== Canis lupus LOC611915, Uncharacterized protein ==

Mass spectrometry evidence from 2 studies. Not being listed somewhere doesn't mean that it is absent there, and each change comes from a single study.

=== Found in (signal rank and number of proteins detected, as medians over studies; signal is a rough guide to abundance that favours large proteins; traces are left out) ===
  mammary tumor | #1400 of 2000 (1 study)

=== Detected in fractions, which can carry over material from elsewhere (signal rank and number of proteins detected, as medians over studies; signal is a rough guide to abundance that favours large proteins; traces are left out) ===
  ileum, mucus | #490 of 3100 (1 study)
  distal colon, mucus | #570 of 3600 (1 study)
  cecum, mucus | #510 of 2700 (1 study)
  proximal colon, mucus | #610 of 3200 (1 study)
  jejunum, mucus | #700 of 3500 (1 study)
  duodenum, mucus | #820 of 3300 (1 study)